Protein abundance in Escherichia coli BW25113 grown anaerobically with nitrate (rows 1–213 of 1494)

Cells of the E. coli K-12 laboratory strain BW25113 were grown without oxygen in LB broth with potassium nitrate as the electron acceptor, then sonicated. The whole-cell extract was digested and analysed by label-free shotgun proteomics. This strain is the parent of the Keio single-gene deletion collection and serves as the wild-type reference in the study.

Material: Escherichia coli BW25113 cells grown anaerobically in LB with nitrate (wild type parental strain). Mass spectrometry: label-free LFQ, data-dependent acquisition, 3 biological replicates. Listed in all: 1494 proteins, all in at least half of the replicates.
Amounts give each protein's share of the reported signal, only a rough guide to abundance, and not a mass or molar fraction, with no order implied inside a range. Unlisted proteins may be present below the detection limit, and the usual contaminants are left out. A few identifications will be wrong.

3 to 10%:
symbol,protein
tnaA,Tryptophanase
tufB/tufA,Elongation factor Tu 2

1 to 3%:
symbol,protein
aceE,Pyruvate dehydrogenase E1 component
dnaK,Chaperone protein DnaK
dps,DNA protection during starvation protein
fusA,Elongation factor G
gadB,Glutamate decarboxylase beta
gapA,Glyceraldehyde-3-phosphate dehydrogenase A
groEL,Chaperonin GroEL
pflB,Formate acetyltransferase 1
rplL,Large ribosomal subunit protein bL12
rpsA,Small ribosomal subunit protein bS1

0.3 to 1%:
symbol,description
aceA,Isocitrate lyase
aceF,Dihydrolipoyllysine-residue acetyltransferase component of pyruvate dehydrogenase complex
acpP,Acyl carrier protein
ahpC,Alkyl hydroperoxide reductase C
clpB,Chaperone protein ClpB
eno,Enolase
fbaA,Fructose-bisphosphate aldolase class 2
gatY,"D-tagatose-1,6-bisphosphate aldolase subunit GatY"
gatZ,"D-tagatose-1,6-bisphosphate aldolase subunit GatZ"
glpK,Glycerol kinase
gnd,"6-phosphogluconate dehydrogenase, decarboxylating"
grcA,Autonomous glycyl radical cofactor
groES,Co-chaperonin GroES
hcp,Hydroxylamine reductase
hns,DNA-binding protein H-NS
htpG,Chaperone protein HtpG
hupA,DNA-binding protein HU-alpha
iscS,Cysteine desulfurase IscS
lpdA,Dihydrolipoyl dehydrogenase
lysU,"Lysine--tRNA ligase, heat inducible"
mdh,Malate dehydrogenase
nanA,N-acetylneuraminate lyase
narG,Respiratory nitrate reductase 1 alpha chain
pgk,Phosphoglycerate kinase
pykA,Pyruvate kinase II
pykF,Pyruvate kinase I
rplA,Large ribosomal subunit protein uL1
rplB,Large ribosomal subunit protein uL2
rplC,Large ribosomal subunit protein uL3
rplD,Large ribosomal subunit protein uL4
rplE,Large ribosomal subunit protein uL5
rplF,Large ribosomal subunit protein uL6
rplI,Large ribosomal subunit protein bL9
rplJ,Large ribosomal subunit protein uL10
rplK,Large ribosomal subunit protein uL11
rplM,Large ribosomal subunit protein uL13
rplO,Large ribosomal subunit protein uL15
rplQ,Large ribosomal subunit protein bL17
rplR,Large ribosomal subunit protein uL18
rplS,Large ribosomal subunit protein bL19
rplV,Large ribosomal subunit protein uL22
rpoA,DNA-directed RNA polymerase subunit alpha
rpoB,DNA-directed RNA polymerase subunit beta
rpoC,DNA-directed RNA polymerase subunit beta'
rpsB,Small ribosomal subunit protein uS2
rpsC,Small ribosomal subunit protein uS3
rpsD,Small ribosomal subunit protein uS4
rpsE,Small ribosomal subunit protein uS5
rpsG,Small ribosomal subunit protein uS7
rpsH,Small ribosomal subunit protein uS8
rpsI,Small ribosomal subunit protein uS9
rpsJ,Small ribosomal subunit protein uS10
rpsM,Small ribosomal subunit protein uS13
sodB,Superoxide dismutase [Fe]
talB,Transaldolase B
tdcE,PFL-like enzyme TdcE
tig,Trigger factor
tsf,Elongation factor Ts
udp,Uridine phosphorylase
wrbA,NAD(P)H dehydrogenase (quinone)

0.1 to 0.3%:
symbol,protein name
aceB,Malate synthase A
ackA,Acetate kinase
acnA,Aconitate hydratase A
acnB,Aconitate hydratase B
adhE,Bifunctional aldehyde-alcohol dehydrogenase AdhE
adk,Adenylate kinase
alaS,Alanine--tRNA ligase
ansB,L-asparaginase 2
arcA,Aerobic respiration control protein ArcA
asnS,Asparagine--tRNA ligase
aspA,Aspartate ammonia-lyase
aspS,Aspartate--tRNA ligase
atpA,ATP synthase subunit alpha
atpD,ATP synthase subunit beta
bipA,Large ribosomal subunit assembly factor BipA
cadA,Inducible lysine decarboxylase
crr,PTS system glucose-specific EIIA component
cspC,Cold shock-like protein CspC
cspE,Cold shock-like protein CspE
cysK,Cysteine synthase A
dapD,"2,3,4,5-tetrahydropyridine-2,6-dicarboxylate N-succinyltransferase"
deoB,Phosphopentomutase
deoC,Deoxyribose-phosphate aldolase
deoD,Purine nucleoside phosphorylase DeoD-type
eda,KHG/KDPG aldolase
fabA,3-hydroxydecanoyl-[acyl-carrier-protein] dehydratase
fabB,3-oxoacyl-[acyl-carrier-protein] synthase 1
fabI,Enoyl-[acyl-carrier-protein] reductase [NADH] FabI
fdnG,"Formate dehydrogenase, nitrate-inducible, major subunit"
gatB,PTS system galactitol-specific EIIB component
glpA,Anaerobic glycerol-3-phosphate dehydrogenase subunit A
glpQ,"Glycerophosphodiester phosphodiesterase, periplasmic"
gltA,Citrate synthase
gltX,Glutamate--tRNA ligase
glyA,Serine hydroxymethyltransferase
glyS,Glycine--tRNA ligase beta subunit
gpmA,"2,3-bisphosphoglycerate-dependent phosphoglycerate mutase"
gpmI,"2,3-bisphosphoglycerate-independent phosphoglycerate mutase"
grpE,Protein GrpE
gyrA,DNA gyrase subunit A
hcr,NADH oxidoreductase HCR
hdeA,Acid stress chaperone HdeA
hdeB,Acid stress chaperone HdeB
hldD,ADP-L-glycero-D-manno-heptose-6-epimerase
hmp,Flavohemoprotein
hslU,ATP-dependent protease ATPase subunit HslU
hupB,DNA-binding protein HU-beta
icd,Isocitrate dehydrogenase [NADP]
ihfA,Integration host factor subunit alpha
ileS,Isoleucine--tRNA ligase
infB,Translation initiation factor IF-2
katG,Catalase-peroxidase
leuS,Leucine--tRNA ligase
lon,Lon protease
lysS,Lysine--tRNA ligase
maeB,NADP-dependent malic enzyme
malE,Maltose/maltodextrin-binding periplasmic protein
manX,PTS system mannose-specific EIIAB component
metK,S-adenosylmethionine synthase
moaB,Molybdenum cofactor biosynthesis protein B
narH,Respiratory nitrate reductase 1 beta chain
nirB,Nitrite reductase (NADH) large subunit
nusA,Transcription termination/antitermination protein NusA
ompA,Outer membrane protein A
oppA,Periplasmic oligopeptide-binding protein OppA
osmY,Osmotically-inducible protein Y
pckA,Phosphoenolpyruvate carboxykinase (ATP)
pepB,Peptidase B
pepD,Cytosol non-specific dipeptidase
pepN,Aminopeptidase N
pgi,Glucose-6-phosphate isomerase
pheS,Phenylalanine--tRNA ligase alpha subunit
pheT,Phenylalanine--tRNA ligase beta subunit
pnp,Polyribonucleotide nucleotidyltransferase
ppiB,Peptidyl-prolyl cis-trans isomerase B
proS,Proline--tRNA ligase
pta,Phosphate acetyltransferase
ptsI,Phosphoenolpyruvate-protein phosphotransferase
purA,Adenylosuccinate synthetase
pyrG,CTP synthase
raiA,Ribosome-associated inhibitor A
rbsB,Ribose import binding protein RbsB
rho,Transcription termination factor Rho
ridA,2-iminobutanoate/2-iminopropanoate deaminase
rplN,Large ribosomal subunit protein uL14
rplP,Large ribosomal subunit protein uL16
rplT,Large ribosomal subunit protein bL20
rplU,Large ribosomal subunit protein bL21
rplW,Large ribosomal subunit protein uL23
rplX,Large ribosomal subunit protein uL24
rplY,Large ribosomal subunit protein bL25
rpmA,Large ribosomal subunit protein bL27
rpmB,Large ribosomal subunit protein bL28
rpmD,Large ribosomal subunit protein uL30
rpmE,Large ribosomal subunit protein bL31
rpsF,Small ribosomal subunit protein bS6
rpsK,Small ribosomal subunit protein uS11
rpsL,Small ribosomal subunit protein uS12
rpsN,Small ribosomal subunit protein uS14
rpsO,Small ribosomal subunit protein uS15
rpsP,Small ribosomal subunit protein bS16
rpsQ,Small ribosomal subunit protein uS17
rpsR,Small ribosomal subunit protein bS18
rpsS,Small ribosomal subunit protein uS19
rpsT,Small ribosomal subunit protein bS20
rpsU,Small ribosomal subunit protein bS21
serS,Serine--tRNA ligase
skp,Chaperone protein Skp
tabA,Toxin-antitoxin biofilm protein TabA
talA,Transaldolase A
tdcB,L-threonine dehydratase catabolic TdcB
tdcF,Putative reactive intermediate deaminase TdcF
thrS,Threonine--tRNA ligase
tktA,Transketolase 1
tpiA,Triosephosphate isomerase
tpx,Thiol peroxidase
trxA,Thioredoxin 1
valS,Valine--tRNA ligase
yccJ,Uncharacterized protein YccJ
ydfZ,Putative selenoprotein YdfZ
yeaR,Uncharacterized protein YeaR
ygiW,Protein YgiW
ytfE,Iron-sulfur cluster repair protein YtfE
zapB,Cell division protein ZapB

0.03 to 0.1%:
gene,protein
agp,Glucose-1-phosphatase
aspC,Aspartate aminotransferase
ettA,Energy-dependent translational throttle protein EttA
fbaB,Fructose-bisphosphate aldolase class 1
frr,Ribosome-recycling factor
ftsZ,Cell division protein FtsZ
infC,Translation initiation factor IF-3
iscU,Iron-sulfur cluster assembly scaffold protein IscU
metG,Methionine--tRNA ligase
mtlD,Mannitol-1-phosphate 5-dehydrogenase
nfuA,Fe/S biogenesis protein NfuA
osmC,Peroxiredoxin OsmC
rpmC,Large ribosomal subunit protein uL29
sucB,Dihydrolipoyllysine-residue succinyltransferase component of 2-oxoglutarate dehydrogenase complex
sucC,Succinate--CoA ligase [ADP-forming] subunit beta
upp,Uracil phosphoribosyltransferase
yqjD,Uncharacterized protein YqjD

Tryptophanase leads the list, as is typical for E. coli growing on the amino acids and peptides in LB, followed by translation factors, chaperones and glycolytic enzymes. Anaerobic metabolism shows up in pyruvate formate-lyase and its glycyl radical rescue protein GrcA, and in the nitrate reductase alpha chain. The stationary-phase proteins Dps and GadB are also among the most abundant.